**Rhodotorula toruloides RHTO_01981, Histone H4**

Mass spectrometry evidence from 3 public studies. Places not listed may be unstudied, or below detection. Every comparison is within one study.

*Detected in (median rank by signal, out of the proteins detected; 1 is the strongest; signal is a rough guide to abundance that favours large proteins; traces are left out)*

* cultured cells — no. 120 of 2800 (3 studies, 28 to 480)

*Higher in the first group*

* 120 h stationary phase vs 48 h exponential phase [Rhodotorula toruloides cells grown on xylose in batch bioreactors]: 2.2-fold (n=3)
* 168 h late stationary phase vs 48 h exponential phase [Rhodotorula toruloides cells grown on xylose in batch bioreactors]: 2.4-fold (n=3)